== MSF1 (Phenylalanine--tRNA ligase, mitochondrial), Saccharomyces cerevisiae ==

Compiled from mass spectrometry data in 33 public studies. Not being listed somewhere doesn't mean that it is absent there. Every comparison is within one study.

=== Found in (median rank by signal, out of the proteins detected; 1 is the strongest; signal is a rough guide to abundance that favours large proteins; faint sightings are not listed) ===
- cultured cells: rank 1900 of 3800 (26 studies, middle half 1500 to 2400)

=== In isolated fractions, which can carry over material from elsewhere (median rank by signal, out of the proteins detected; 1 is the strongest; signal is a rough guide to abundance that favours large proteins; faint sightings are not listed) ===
- cultured cells, mitochondria: rank 600 of 2600 (5 studies, 190 to 740)

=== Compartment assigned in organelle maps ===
- mitochondrion: yeast cells

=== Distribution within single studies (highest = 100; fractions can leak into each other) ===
- fractions of cultured cells: 3,000 g pellet 100, 1,000 g pellet 81, 6,000 g pellet 29, 12,000 g pellet 7

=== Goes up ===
- Zeocin vs untreated, in wild-type cells, in chromatin fraction of alpha-factor G1-arrested Saccharomyces cerevisiae cells: 1.5x (n=3)
- 2 h glycerol at 37°C vs glucose, wild type, in Saccharomyces cerevisiae BY4741 cells: 1.7x (n=4)
- ethanol vs glucose as carbon source, wild type, in Saccharomyces cerevisiae cells: 2.7x (n=4)

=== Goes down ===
- 2 h recovery vs YPE growth, wild type, in Saccharomyces cerevisiae cells: 1.9x (n=3)
- 10 h vs 0 h in sporulation medium, in diploid SK1 budding yeast cells: 1.8x (n=3)
- spe1 deletion vs wild type, both under 6 h nitrogen starvation, in Saccharomyces cerevisiae BY4741 yeast cells: 2.1x (n=4)